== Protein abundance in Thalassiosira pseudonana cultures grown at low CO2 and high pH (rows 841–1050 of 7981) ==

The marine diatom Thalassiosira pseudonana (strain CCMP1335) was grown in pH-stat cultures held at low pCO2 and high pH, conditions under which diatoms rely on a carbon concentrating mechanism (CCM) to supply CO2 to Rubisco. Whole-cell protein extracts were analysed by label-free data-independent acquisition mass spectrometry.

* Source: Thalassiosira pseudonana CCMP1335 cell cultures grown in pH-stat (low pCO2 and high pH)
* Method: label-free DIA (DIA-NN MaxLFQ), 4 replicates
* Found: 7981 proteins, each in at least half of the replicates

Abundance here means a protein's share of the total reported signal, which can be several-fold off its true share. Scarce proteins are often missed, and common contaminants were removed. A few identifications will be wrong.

gene,protein,abundance (ppm)
Lhcr3,Fucoxanthin chl a/c light-harvesting protein,150
THAPSDRAFT_22248,Protein transport protein SEC23,150
psaC,Photosystem I iron-sulfur center,150
THAPSDRAFT_18503,Thioredoxin domain-containing protein,150
CLPB2,"Member of the clp superfamily, regulatory beta subunit",150
RPT2,26S proteasome regulatory subunit 4 homolog,150
THAPSDRAFT_bd938,Solute-binding protein family 5 domain-containing protein,140
THAPSDRAFT_39075,Amidophosphoribosyltransferase,140
psbE,Cytochrome b559 subunit alpha,140
THAPSDRAFT_21258,AAA+ ATPase domain-containing protein,140
THAPSDRAFT_25837,Aminoglycoside phosphotransferase domain-containing protein,140
THAPSDRAFT_33432,CCT-beta,140
THAPSDRAFT_261109,HSP70 domain-containing protein,140
THAPSDRAFT_262032,Uncharacterized protein,140
THAPSDRAFT_2496,Uncharacterized protein,140
THAPSDRAFT_8426,Mitochondrial carrier protein,140
RPN2,"26S proteasome regulatory subunit Rpn2 26S subunit, non-atpase",140
THAPSDRAFT_3110,Prolyl 4-hydroxylase alpha subunit domain-containing protein,140
THAPSDRAFT_23814,Probable serine protease inhibitor,140
THAPSDRAFT_37834,V-type proton ATPase proteolipid subunit,140
THAPSDRAFT_3300,Methyltransferase domain-containing protein,140
THAPSDRAFT_264361,Aminopeptidase aminopeptidase-like protein,140
THAPSDRAFT_bd1852,Uncharacterized protein,140
THAPSDRAFT_264365,proline--tRNA ligase,140
THAPSDRAFT_12695,Glycosyl transferase 48 domain-containing protein,140
THAPSDRAFT_40801,Uncharacterized protein,140
THAPSDRAFT_43097,Importin subunit alpha,140
THAPSDRAFT_20796,Gelsolin-like domain-containing protein,140
THAPSDRAFT_8713,Uncharacterized protein,140
THAPSDRAFT_719,uroporphyrinogen decarboxylase,140
THAPSDRAFT_16193,Protease,140
THAPSDRAFT_268560,Uncharacterized protein,140
HDC,Histidine decarboxylase,140
THAPSDRAFT_42971,valine--tRNA ligase,140
PSB5,proteasome endopeptidase complex,140
THAPSDRAFT_264946,MI domain-containing protein,140
THAPSDRAFT_22162,Uncharacterized protein,140
THAPSDRAFT_34293,C3H1-type domain-containing protein,140
THAPSDRAFT_32807,RNA helicase,140
THAPSDRAFT_240,cysteine desulfurase,140
THAPSDRAFT_34864,peptidylprolyl isomerase,140
THAPSDRAFT_38272,Oxidase,140
THAPSDRAFT_270372,3-phosphoshikimate 1-carboxyvinyltransferase,140
THAPSDRAFT_270271,Redoxin domain-containing protein,140
THAPSDRAFT_9321,Small nuclear ribonucleoprotein Sm D3,130
THAPSDRAFT_21114,Vacuolar protein 14 C-terminal Fig4-binding domain-containing protein,130
CLPB1,Uncharacterized protein,130
THAPSDRAFT_270374,thioredoxin-dependent peroxiredoxin,130
THAPSDRAFT_28682,CCT-theta,130
THAPSDRAFT_1888,Uncharacterized protein,130
THAPS_25409,Uncharacterized protein,130
THAPSDRAFT_23931,Methyltransferase type 11 domain-containing protein,130
THAPSDRAFT_23798,Fatty acid desaturase domain-containing protein,130
THAPSDRAFT_31222,30S ribosomal protein S15,130
THAPSDRAFT_22650,Uncharacterized protein,130
THAPSDRAFT_12234,Uncharacterized protein,130
THAPSDRAFT_10025,Sec13-related protein,130
THAPSDRAFT_22886,Clu domain-containing protein,130
THAPSDRAFT_25650,Uncharacterized protein,130
THAPSDRAFT_42594,Ribosome assembly factor mrt4,130
THAPSDRAFT_6600,Small nuclear ribonucleoprotein Sm D1,130
THAPSDRAFT_41952,Tr-type G domain-containing protein,130
THAPSDRAFT_262047,Ubiquitin activating enzyme,130
THAPSDRAFT_36634,Flavodoxin-like domain-containing protein,130
RPT1,26S proteasome regulatory ATPase subunit,130
THAPSDRAFT_13653,T-complex protein 1 subunit eta,130
THAPSDRAFT_40233,Cold-shock DNA-binding domain-containing protein,130
THAPSDRAFT_40034,threonine--tRNA ligase,130
THAPSDRAFT_39149,HSP90 domain-containing protein,130
THAPSDRAFT_270379,shikimate kinase,130
THAPSDRAFT_2362,Uncharacterized protein,130
THAPSDRAFT_42545,Uncharacterized protein,130
THAPS_23481,Sulfotransferase domain-containing protein,130
THAPSDRAFT_268160,Band 7 domain-containing protein,130
gammaCA,Gamma carbonic anhydrase,130
THAPS_35726,RNA helicase,130
THAPSDRAFT_19311,"6,7-dimethyl-8-ribityllumazine synthase",130
THAPSDRAFT_34672,Small nuclear ribonucleoprotein E,130
THAPSDRAFT_10741,Uncharacterized protein,130
met,Rubisco small subunit small subunit n-methyltransferase,130
THAPSDRAFT_8015,SAP domain-containing protein,130
THAPSDRAFT_5686,RRM domain-containing protein,130
THAPSDRAFT_269718,"2-oxoglutarate dehydrogenase, mitochondrial",130
THAPSDRAFT_22170,Eukaryotic translation initiation factor 3 subunit M,130
THAPSDRAFT_260900,glutamine--tRNA ligase,130
THAPSDRAFT_24245,Uncharacterized protein,130
THAPSDRAFT_36459,Methylthioadenosine/S-adenosyl homocysteine nucleosidase,130
THAPSDRAFT_24435,"Sodium phosphate cotransporter, Na/Pi cotransport system protein",130
THAPSDRAFT_269113,Peptidase M3A/M3B catalytic domain-containing protein,130
THAPSDRAFT_31516,Nucleolar protein 56,130
THAPSDRAFT_3600,Bromo domain-containing protein,130
THAPSDRAFT_25692,Uncharacterized protein,130
THAPSDRAFT_2669,3-hydroxyisobutyrate dehydrogenase,130
THAPSDRAFT_24725,CRAL-TRIO domain-containing protein,130
THAPSDRAFT_21939,NADP-dependent oxidoreductase domain-containing protein,130
THAPSDRAFT_5367,Uncharacterized protein,130
THAPSDRAFT_260862,GrpE protein homolog,130
THAPSDRAFT_268080,NTF2 domain-containing protein,130
THAPSDRAFT_22288,Uncharacterized protein,130
THAPSDRAFT_38647,Response regulatory domain-containing protein,130
THAPSDRAFT_21300,NAD-dependent epimerase/dehydratase domain-containing protein,130
THAPSDRAFT_3416,STI1/HOP DP domain-containing protein,130
THAPSDRAFT_24211,"FADH-2,4-dienoyl-CoA reductase",130
THAPS_29008,Bifunctional aspartokinase/homoserine dehydrogenase,130
THAPSDRAFT_21710,Uncharacterized protein,120
THAPSDRAFT_270071,FAD-binding PCMH-type domain-containing protein,120
THAPSDRAFT_35041,K Homology domain-containing protein,120
THAPSDRAFT_269985,Glutamate/phenylalanine/leucine/valine/L-tryptophan dehydrogenase C-terminal domain-containing protein,120
GYK,glycerol kinase,120
THAPSDRAFT_262326,Ran binding protein 4-like protein,120
THAPSDRAFT_35186,Branched-chain-amino-acid aminotransferase,120
THAPSDRAFT_33466,Small multi-drug export protein,120
THAPSDRAFT_bd1160,"Chlorophyll a-b binding protein, chloroplastic",120
THAPSDRAFT_261991,quinolinate synthase,120
THAPS_38136,RRM domain-containing protein,120
RPA2_2,Replication protein A2,120
THAPSDRAFT_270376,4-hydroxy-3-methylbut-2-enyl diphosphate reductase,120
THAPSDRAFT_14147,Serine racemase,120
THAPSDRAFT_20627,Helicase ATP-binding domain-containing protein,120
THAPSDRAFT_22734,Uncharacterized protein,120
THAPSDRAFT_40713,Superoxide dismutase,120
THAPSDRAFT_3326,TauD/TfdA-like domain-containing protein,120
ycf3,Photosystem I assembly protein Ycf3,120
THAPSDRAFT_13806,glutamine--tRNA ligase,120
Lhcf7,"Fucoxanthin chlorophyll a/c light-harvesting protein, major type",120
THAPSDRAFT_25033,Methionyl-trn synthetase,120
THAPSDRAFT_27365,Serine/threonine-protein phosphatase,120
THAPSDRAFT_32790,RRM domain-containing protein,120
THAPSDRAFT_4142,Uncharacterized protein,120
THAPSDRAFT_262564,V-type h-atpase subunit,120
THAPSDRAFT_25574,Uncharacterized protein,120
THAPSDRAFT_21751,Protein ENHANCED DISEASE RESISTANCE 2 C-terminal domain-containing protein,120
THAPSDRAFT_40630,Band 7 domain-containing protein,120
THAPSDRAFT_20966,NADH:ubiquinone oxidoreductase intermediate-associated protein 30 domain-containing protein,120
THAPSDRAFT_bd1766,Limiting CO2-inducible protein B/C beta carbonyic anhydrase domain-containing protein,120
THAPSDRAFT_21491,Eukaryotic translation initiation factor 3 subunit K,120
THAPSDRAFT_3482,Uncharacterized protein,120
THAPSDRAFT_24750,Uncharacterized protein,120
THAPSDRAFT_21161,SSD domain-containing protein,120
THAPSDRAFT_261390,Zeaxanthin epoxidase,120
THAPSDRAFT_23900,Small-subunit processome Utp12 domain-containing protein,120
THAPSDRAFT_264717,Aspartoacylase,120
THAPSDRAFT_22243,Uncharacterized protein,120
THAPSDRAFT_33228,"Syntaxin, epimorphin family",120
THAPSDRAFT_269371,aspartate kinase,120
THAPSDRAFT_21261,Rubredoxin-like domain-containing protein,120
THAPSDRAFT_268616,Exportin1,120
THAPSDRAFT_269776,Ribosomal protein L1,120
THAPSDRAFT_42475,"Succinate dehydrogenase [ubiquinone] flavoprotein subunit, mitochondrial",120
THAPSDRAFT_25866,Pre-mRNA-processing factor 19,120
THAPSDRAFT_264699,Rcc1-repeat-containing protein,120
THAPSDRAFT_9943,Uncharacterized protein,120
THAPSDRAFT_38957,2-oxoacid dehydrogenase acyltransferase catalytic domain-containing protein,120
THAPSDRAFT_bd794,Uncharacterized protein,120
THAPSDRAFT_24849,C3H1-type domain-containing protein,120
THAPSDRAFT_22599,Uncharacterized protein,120
THAPSDRAFT_832,Uncharacterized protein,120
THAPS_23519,Histone deacetylase interacting domain-containing protein,120
THAPSDRAFT_23958,glucose-6-phosphate 1-epimerase,120
THAPSDRAFT_38924,tRNA-binding domain-containing protein,120
THAPS_269232,EF containing protein,120
THAPSDRAFT_25505,Uncharacterized protein,110
THAPSDRAFT_26191,asparagine--tRNA ligase,110
THAPSDRAFT_2848,Photosystem II 12 kDa extrinsic protein,110
THAPSDRAFT_25108,Uncharacterized protein,110
THAPSDRAFT_21670,phosphoribosylaminoimidazole carboxylase,110
THAPSDRAFT_4748,Chlorophyll synthase,110
THAPSDRAFT_37071,orotate phosphoribosyltransferase,110
THAPSDRAFT_270308,ribose-5-phosphate isomerase,110
THAPSDRAFT_3588,Uncharacterized protein,110
THAPSDRAFT_264824,Translation initiation factor eIF2B subunit alpha,110
THAPSDRAFT_11506,Plastid division protein FtsZ,110
THAPSDRAFT_270017,Fe2OG dioxygenase domain-containing protein,110
THAPSDRAFT_14004,Cyclin-dependent kinase 2 homolog,110
THAPSDRAFT_21725,Ribosome production factor 2 homolog,110
THAPSDRAFT_6551,Methyltransferase domain-containing protein,110
THAPSDRAFT_268145,Protein MAK16 homolog,110
THAPSDRAFT_24163,phenylalanine--tRNA ligase,110
THAPSDRAFT_2874,peptidylprolyl isomerase,110
THAPSDRAFT_9756,Large ribosomal subunit protein bL21m,110
THAPSDRAFT_30971,MIR domain-containing protein,110
THAPS_6817,phosphatidyl-N-methylethanolamine N-methyltransferase,110
THAPSDRAFT_32816,DUF155 domain-containing protein,110
THAPSDRAFT_22725,SAP domain-containing protein,110
THAPSDRAFT_23278,GrpE protein homolog,110
THAPSDRAFT_38449,Uncharacterized protein,110
THAPSDRAFT_bd1652,ABC-transporter family protein,110
THAPSDRAFT_11106,SET domain-containing protein,110
RPB1,DNA-directed RNA polymerase subunit,110
THAPSDRAFT_40463,Aminoacyl-transfer RNA synthetases class-II family profile domain-containing protein,110
THAPSDRAFT_4875,pyruvate kinase,110
DGD2,UDP-glucuronate decarboxylase,110
THAPSDRAFT_34399,"5, 10-methylenetetrahydrofolate dehydrogenase",110
THAPSDRAFT_3463,Uncharacterized protein,110
RPN9,26S proteasome regulatory subunit,110
THAPSDRAFT_261381,Canine-like rab-type small G protein,110
THAPSDRAFT_36927,Cyclin-dependent kinase 2 homolog,110
THAPSDRAFT_9852,Signal peptidase complex subunit 3,110
THAPSDRAFT_4293,Uncharacterized protein,110
THAPSDRAFT_22994,Uncharacterized protein,110
THAPSDRAFT_32859,aspartyl aminopeptidase,110
THAPSDRAFT_25234,Uncharacterized protein,110
THAPSDRAFT_21129,UBC core domain-containing protein,110
THAPSDRAFT_2170,Uncharacterized protein,110
THAPSDRAFT_5924,Mitochondrial carnitine/acylcarnitine carrier protein,110
UBA1,E1 ubiquitin-activating enzyme,110
THAPSDRAFT_11731,Uncharacterized protein,110
FPS1,Probable farnesyl pyrophosphate synthetase,110
THAPSDRAFT_11824,Ribosomal RNA small subunit methyltransferase G,110
CLPP2,ATP-dependent Clp protease proteolytic subunit,110